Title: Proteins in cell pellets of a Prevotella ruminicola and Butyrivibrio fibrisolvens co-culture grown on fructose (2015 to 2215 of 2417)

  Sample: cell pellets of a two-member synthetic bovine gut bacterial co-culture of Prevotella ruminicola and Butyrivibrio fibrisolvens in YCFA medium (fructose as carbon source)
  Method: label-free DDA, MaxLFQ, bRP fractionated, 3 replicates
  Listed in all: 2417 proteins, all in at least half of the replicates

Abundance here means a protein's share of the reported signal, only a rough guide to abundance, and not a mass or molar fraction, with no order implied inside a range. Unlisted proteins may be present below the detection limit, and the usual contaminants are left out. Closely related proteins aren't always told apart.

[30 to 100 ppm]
CS5B02G496000.1; SHH02520.1 (ABC-2 type transport system ATP-binding protein) from Butyrivibrio fibrisolvens; SHH02768.1 (small conductance mechanosensitive channel) from Butyrivibrio fibrisolvens; SHH03244.1 (L-fuculose-phosphate aldolase) from Butyrivibrio fibrisolvens; SHH40903.1 (regulatory protein) from Butyrivibrio fibrisolvens; SHH45362.1 (twitching motility protein PilT) from Butyrivibrio fibrisolvens; SHH45756.1 (MacB-like periplasmic core domain) from Butyrivibrio fibrisolvens; SHH48768.1 (putative radical SAM enzyme, TIGR03279 family) from Butyrivibrio fibrisolvens.
SHH67973.1 (DNA-binding response regulator, OmpR family, contains REC and winged-helix (wHTH) domain) from Butyrivibrio fibrisolvens; SHH69680.1 (hypothetical protein SAMN02745229_00849) from Butyrivibrio fibrisolvens; SHH70101.1 (ribosomal-protein-alanine N-acetyltransferase) from Butyrivibrio fibrisolvens; SHH82384.1 (cyclase) from Butyrivibrio fibrisolvens; SHH90506.1 (Glyoxylase, beta-lactamase superfamily II) from Butyrivibrio fibrisolvens; SHI03357.1 (L-amino acid N-acyltransferase YncA) from Butyrivibrio fibrisolvens; SHI03419.1 (hypothetical protein SAMN02745229_01330) from Butyrivibrio fibrisolvens; SHI03535.1 (Glycosyltransferase involved in cell wall bisynthesis) from Butyrivibrio fibrisolvens.
SHI04166.1 (Glycosyl transferases group 1) from Butyrivibrio fibrisolvens; SHI11501.1 (Haloacid dehalogenase-like hydrolase) from Butyrivibrio fibrisolvens; SHI15326.1 (chemotaxis protein CheD) from Butyrivibrio fibrisolvens; SHI15886.1 (basic membrane protein A) from Butyrivibrio fibrisolvens; SHI22409.1 (long-chain acyl-CoA synthetase) from Butyrivibrio fibrisolvens; SHI22963.1 (Holliday junction DNA helicase subunit RuvA) from Butyrivibrio fibrisolvens; SHI23166.1 (N-acetylmuramoyl-L-alanine amidase) from Butyrivibrio fibrisolvens; SHI23355.1 (putative HD superfamily hydrolase of NAD metabolism) from Butyrivibrio fibrisolvens.
SHI24375.1 (Isopropylmalate/homocitrate/citramalate synthases) from Butyrivibrio fibrisolvens; SHI24404.1 (prephenate dehydrogenase) from Butyrivibrio fibrisolvens; SHI25601.1 (transcriptional regulator, IclR family) from Butyrivibrio fibrisolvens; SHI27727.1 (diguanylate cyclase (GGDEF) domain-containing protein) from Butyrivibrio fibrisolvens; SHI27933.1 (Ribosomal protein S18 acetylase RimI) from Butyrivibrio fibrisolvens; SHI28332.1 (dTDP-4-dehydrorhamnose 3,5-epimerase) from Butyrivibrio fibrisolvens; SHI32317.1 (Glycosyltransferase involved in cell wall bisynthesis) from Butyrivibrio fibrisolvens; SHI52092.1 (UPF0042 nucleotide-binding protein) from Butyrivibrio fibrisolvens.
SHI52132.1 (hypothetical protein SAMN02745229_03215) from Butyrivibrio fibrisolvens; SHI66682.1 (ADP-ribose pyrophosphatase) from Butyrivibrio fibrisolvens; SHI66880.1 (Methyltransferase domain-containing protein) from Butyrivibrio fibrisolvens; SHI70073.1 (iron(III) transport system permease protein) from Butyrivibrio fibrisolvens; SHI89940.1 (hypothetical protein SAMN02745229_03802) from Butyrivibrio fibrisolvens; SHJ03046.1 (tagaturonate reductase) from Butyrivibrio fibrisolvens; SHJ05460.1 (ABC-type multidrug transport system, ATPase and permease component) from Butyrivibrio fibrisolvens; SHJ13168.1 (Transposase DDE domain-containing protein) from Butyrivibrio fibrisolvens.
WP_013063001.1 (glycosyl hydrolase family 5) from Prevotella ruminicola; WP_013063202.1 (imidazole glycerol phosphate synthase subunit HisF) from Prevotella ruminicola; WP_013063393.1 (LysM peptidoglycan-binding domain-containing protein) from Prevotella ruminicola; WP_013063420.1 (Fe-S cluster assembly protein SufD); WP_013063605.1 (acetolactate synthase small subunit); WP_013063816.1 (threonine synthase) from Prevotella ruminicola; WP_013063869.1 (MarR family transcriptional regulator) from Prevotella ruminicola; WP_013064085.1 (ROK family protein).
WP_013064111.1 (fused gamma-glutamyl-gamma-aminobutyrate hydrolase/peptidase); WP_013064157.1 (ABC transporter ATP-binding protein); WP_013064352.1 (DNA-binding protein) from Prevotella ruminicola; WP_013064704.1 (D-alanyl-D-alanine carboxypeptidase/D-alanyl-D-alanine-endopeptidase) from Prevotella ruminicola; WP_013064824.1 (DnaJ domain-containing protein); WP_013064850.1 (tyrosine--tRNA ligase) from Prevotella ruminicola; WP_013065110.1 (glycoside hydrolase family 92 protein) from Prevotella ruminicola; WP_013065276.1 (ATP-binding cassette domain-containing protein) from Prevotella ruminicola.
WP_013065425.1 (3-deoxy-manno-octulosonate cytidylyltransferase); WP_013065530.1 (TonB-dependent receptor) from Prevotella ruminicola; WP_013065614.1 (peptide-methionine (S)-S-oxide reductase MsrA) from Prevotella ruminicola; WP_013065629.1 (NADPH-dependent oxidoreductase) from Prevotella ruminicola; WP_041386202.1 (glycoside hydrolase family 95 protein) from Prevotella ruminicola; WP_041386356.1 (glycosyhydrolase) from Prevotella ruminicola; WP_041386744.1 (endonuclease/exonuclease/phosphatase family protein) from Prevotella ruminicola; WP_049769215.1 (FMN-binding protein).
WP_074683661.1 (hypothetical protein) from Prevotella ruminicola; WP_074684058.1 (FHA domain-containing protein); WP_143040025.1 (DUF805 domain-containing protein) from Prevotella ruminicola.

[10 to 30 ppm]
CS1D02G101600.1; CS5A02G469300.1; SHH02165.1 (DNA topoisomerase-3) from Butyrivibrio fibrisolvens; SHH02321.1 (hypothetical protein SAMN02745229_00020) from Butyrivibrio fibrisolvens; SHH06296.1 (O-acetyl-ADP-ribose deacetylase (regulator of RNase III), contains Macro domain) from Butyrivibrio fibrisolvens; SHH09671.1 (Homeodomain-like domain-containing protein) from Butyrivibrio fibrisolvens; SHH41222.1 (type VII secretion protein EssC, C-terminal domain-containing protein) from Butyrivibrio fibrisolvens; SHH41579.1 (Serine/threonine protein kinase) from Butyrivibrio fibrisolvens; SHH41855.1 (magnesium transporter) from Butyrivibrio fibrisolvens; SHH42471.1 (pseudouridine kinase) from Butyrivibrio fibrisolvens; SHH45025.1 (ADP-ribose pyrophosphatase YjhB, NUDIX family) from Butyrivibrio fibrisolvens; SHH46321.1 (hypothetical protein SAMN02745229_00502) from Butyrivibrio fibrisolvens; SHH46465.1 (L-rhamnose isomerase) from Butyrivibrio fibrisolvens; SHH48978.1 (Tocopherol cyclase) from Butyrivibrio fibrisolvens; SHH49009.1 (hypothetical protein SAMN02745229_00568) from Butyrivibrio fibrisolvens; SHH56848.1 (protein of unknown function) from Butyrivibrio fibrisolvens; SHH67478.1 (NAD+ synthase (glutamine-hydrolysing)) from Butyrivibrio fibrisolvens; SHH67903.1 (23S rRNA (uracil1939-C5)-methyltransferase) from Butyrivibrio fibrisolvens; SHH68451.1 (UDPglucose--hexose-1-phosphate uridylyltransferase) from Butyrivibrio fibrisolvens; SHH69892.1 (N-carbamoylputrescine amidase) from Butyrivibrio fibrisolvens; SHH83031.1 (aspartate carbamoyltransferase regulatory subunit) from Butyrivibrio fibrisolvens; SHH83994.1 (histidine triad (HIT) family protein) from Butyrivibrio fibrisolvens; SHH84120.1 (Protein of unknown function) from Butyrivibrio fibrisolvens; SHH85640.1 (acyl-CoA thioester hydrolase) from Butyrivibrio fibrisolvens.
SHH88305.1 (methyl-accepting chemotaxis protein) from Butyrivibrio fibrisolvens; SHH88557.1 (Protein of unknown function) from Butyrivibrio fibrisolvens; SHH90601.1 (Uncharacterized conserved protein YbbK, DUF523 family) from Butyrivibrio fibrisolvens; SHH93005.1 (ATP-dependent Lon protease) from Butyrivibrio fibrisolvens; SHH93470.1 (hypothetical protein SAMN02745229_01222) from Butyrivibrio fibrisolvens; SHH94460.1 (pyridoxine kinase) from Butyrivibrio fibrisolvens; SHH94512.1 (tRNA-dihydrouridine synthase) from Butyrivibrio fibrisolvens; SHI03252.1 (Glycosyl transferase family 11) from Butyrivibrio fibrisolvens; SHI03316.1 (Glycosyltransferase involved in cell wall bisynthesis) from Butyrivibrio fibrisolvens; SHI03380.1 (asparagine synthase (glutamine-hydrolysing)) from Butyrivibrio fibrisolvens; SHI13843.1 (hypothetical protein SAMN02745229_01651) from Butyrivibrio fibrisolvens; SHI15386.1 (flagellar biosynthesis protein FlhG) from Butyrivibrio fibrisolvens; SHI17562.1 (ribonuclease Z) from Butyrivibrio fibrisolvens; SHI17832.1 (UDP-N-acetylglucosamine 1-carboxyvinyltransferase) from Butyrivibrio fibrisolvens; SHI20117.1 (putative hydrolase) from Butyrivibrio fibrisolvens; SHI20600.1 (Predicted O-methyltransferase YrrM) from Butyrivibrio fibrisolvens; SHI20653.1 (putative holliday junction resolvase) from Butyrivibrio fibrisolvens; SHI20865.1 (DNA polymerase-3 subunit gamma/tau) from Butyrivibrio fibrisolvens; SHI21795.1 (Isopentenyldiphosphate isomerase) from Butyrivibrio fibrisolvens; SHI21811.1 (tRNA-Thr(GGU) m(6)t(6)A37 methyltransferase TsaA) from Butyrivibrio fibrisolvens; SHI22488.1 (hypothetical protein SAMN02745229_02192) from Butyrivibrio fibrisolvens; SHI24033.1 (oxaloacetate decarboxylase, beta subunit) from Butyrivibrio fibrisolvens; SHI25183.1 (hypothetical protein SAMN02745229_02410) from Butyrivibrio fibrisolvens; SHI25403.1 (hypothetical protein SAMN02745229_02442) from Butyrivibrio fibrisolvens.
SHI25546.1 (beta-N-acetylhexosaminidase) from Butyrivibrio fibrisolvens; SHI25570.1 (solute:Na+ symporter, SSS family) from Butyrivibrio fibrisolvens; SHI26288.1 (hypothetical protein SAMN02745229_02551) from Butyrivibrio fibrisolvens; SHI27188.1 (tRNA pseudouridine38-40 synthase) from Butyrivibrio fibrisolvens; SHI27334.1 (uncharacterized protein SAMN02745229_02637) from Butyrivibrio fibrisolvens; SHI27761.1 (TolA-binding protein) from Butyrivibrio fibrisolvens; SHI29299.1 (tRNA nucleotidyltransferase (CCA-adding enzyme)) from Butyrivibrio fibrisolvens; SHI31579.1 (CDP-6-deoxy-D-xylo-4-hexulose-3-dehydrase) from Butyrivibrio fibrisolvens; SHI40578.1 (Polysaccharide pyruvyl transferase family protein WcaK) from Butyrivibrio fibrisolvens; SHI42343.1 (oligopeptide transport system ATP-binding protein) from Butyrivibrio fibrisolvens; SHI46784.1 (hypothetical protein SAMN02745229_03136) from Butyrivibrio fibrisolvens; SHI49824.1 (exonuclease SbcC) from Butyrivibrio fibrisolvens; SHI50058.1 (DNA polymerase III, epsilon subunit) from Butyrivibrio fibrisolvens; SHI51848.1 (beta-mannosidase) from Butyrivibrio fibrisolvens; SHI56600.1 (16S rRNA (guanine527-N7)-methyltransferase) from Butyrivibrio fibrisolvens; SHI56726.1 (Protein of unknown function) from Butyrivibrio fibrisolvens; SHI59941.1 (DNA repair protein RecN (Recombination protein N)) from Butyrivibrio fibrisolvens; SHI62196.1 (Cu2+-exporting ATPase) from Butyrivibrio fibrisolvens; SHI62379.1 (zinc-ribbon domain-containing protein) from Butyrivibrio fibrisolvens; SHI66732.1 (hypothetical protein SAMN02745229_03433) from Butyrivibrio fibrisolvens; SHI72926.1 (hypothetical protein SAMN02745229_03534) from Butyrivibrio fibrisolvens; SHI73007.1 (Nucleoside-diphosphate-sugar epimerase) from Butyrivibrio fibrisolvens; SHI73406.1 (hypothetical protein SAMN02745229_03546) from Butyrivibrio fibrisolvens; SHI80385.1 (hypothetical protein SAMN02745229_03658) from Butyrivibrio fibrisolvens.
SHI80460.1 (putative ABC transport system ATP-binding protein) from Butyrivibrio fibrisolvens; SHI85242.1 (citrate synthase) from Butyrivibrio fibrisolvens; SHI92086.1 (Methyltransferase domain-containing protein) from Butyrivibrio fibrisolvens; SHI97132.1 (hypothetical protein SAMN02745229_03915) from Butyrivibrio fibrisolvens; SHI97392.1 (hypothetical protein SAMN02745229_03921, partial) from Butyrivibrio fibrisolvens; SHI99071.1 (Glycosyltransferase involved in cell wall bisynthesis) from Butyrivibrio fibrisolvens; SHJ05423.1 (ATP-binding cassette, subfamily B) from Butyrivibrio fibrisolvens; SHJ05889.1 (Glycosyl transferase family 2) from Butyrivibrio fibrisolvens; SHJ06220.1 (Murein DD-endopeptidase MepM and murein hydrolase activator NlpD, contain LysM domain) from Butyrivibrio fibrisolvens; WP_013063046.1 (aminotransferase class I/II-fold pyridoxal phosphate-dependent enzyme) from Prevotella ruminicola; WP_013063116.1 (tRNA preQ1(34) S-adenosylmethionine ribosyltransferase-isomerase QueA); WP_013063188.1 (bifunctional metallophosphatase/5'-nucleotidase) from Prevotella ruminicola; WP_013063337.1 (1,4-alpha-glucan-branching protein) from Prevotella ruminicola; WP_013063341.1 (DNA polymerase I) from Prevotella ruminicola; WP_013063702.1 (HindVP family restriction endonuclease) from Prevotella ruminicola; WP_013063744.1 (TonB-dependent receptor) from Prevotella ruminicola; WP_013063758.1 (glutamine synthetase) from Prevotella ruminicola; WP_013063791.1 (5-formyltetrahydrofolate cyclo-ligase); WP_013063836.1 (tetratricopeptide repeat protein) from Prevotella ruminicola; WP_013064064.1 (RNA methyltransferase) from Prevotella ruminicola; WP_013064098.1 (RagB/SusD family nutrient uptake outer membrane protein); WP_013064142.1 (NTP transferase domain-containing protein) from Prevotella ruminicola; WP_013064194.1 (phosphomethylpyrimidine synthase ThiC) from Prevotella ruminicola; WP_013064213.1 (chain length determinant family protein) from Prevotella ruminicola.
WP_013064410.1 (5'-methylthioadenosine/S-adenosylhomocysteine nucleosidase) from Prevotella ruminicola; WP_013064432.1 (cytidylate kinase-like family protein) from Prevotella ruminicola; WP_013064435.1 (sugar kinase); WP_013064443.1 (ABC-F family ATP-binding cassette domain-containing protein) from Prevotella ruminicola; WP_013064472.1 (beta-glucosidase BglX); WP_013064720.1 (butyrate kinase); WP_013064721.1 (phenylacetate--CoA ligase); WP_013064749.1 (alpha-L-fucosidase) from Prevotella ruminicola; WP_013064794.1 (carboxypeptidase-like regulatory domain-containing protein) from Prevotella ruminicola; WP_013064849.1 (glycosyltransferase family 4 protein) from Prevotella ruminicola; WP_013064962.1 (hypothetical protein) from Prevotella ruminicola; WP_013065454.1 (RecX family transcriptional regulator) from Prevotella ruminicola; WP_013065457.1 (glycoside hydrolase family 92 protein) from Prevotella ruminicola; WP_013065466.1 (DNA recombination protein RmuC) from Prevotella ruminicola; WP_013065545.1 (helix-turn-helix domain-containing protein) from Prevotella ruminicola; WP_013065638.1 (ribonuclease Z) from Prevotella ruminicola; WP_013065640.1 (1-(5-phosphoribosyl)-5-[(5-phosphoribosylamino)methylideneamino]imidazole-4-carboxamide isomerase) from Prevotella ruminicola; WP_013065664.1 (TatD family hydrolase) from Prevotella ruminicola; WP_033150532.1 (RagB/SusD family nutrient uptake outer membrane protein); WP_041385524.1 (hypothetical protein) from Prevotella ruminicola; WP_041385970.1 (four helix bundle protein) from Prevotella ruminicola; WP_041386051.1 (NAD-dependent dihydropyrimidine dehydrogenase subunit PreA) from Prevotella ruminicola; WP_041386218.1 (polyketide cyclase) from Prevotella ruminicola; WP_041386342.1 (glycoside hydrolase family 92 protein) from Prevotella ruminicola.
WP_041386365.1 (transporter substrate-binding domain-containing protein) from Prevotella ruminicola; WP_041386410.1 (DNA/RNA non-specific endonuclease) from Prevotella ruminicola; WP_041386415.1 (AAA family ATPase) from Prevotella ruminicola; WP_041386433.1 (histidinol-phosphate aminotransferase family protein) from Prevotella ruminicola; WP_041386719.1 (RagB/SusD family nutrient uptake outer membrane protein) from Prevotella ruminicola; WP_049769166.1 (TonB-dependent receptor); WP_080517154.1 (TonB-dependent receptor) from Prevotella ruminicola; WP_080517183.1 (DUF3575 domain-containing protein) from Prevotella ruminicola; WP_080517196.1 (SPOR domain-containing protein) from Prevotella ruminicola; WP_080517204.1 (family 43 glycosylhydrolase) from Prevotella ruminicola; WP_143010946.1 (prohibitin family protein); WP_143040055.1 (hypothetical protein) from Prevotella ruminicola; WP_143040067.1 (carbohydrate esterase) from Prevotella ruminicola; WP_143040129.1 (glycoside hydrolase family 92 protein).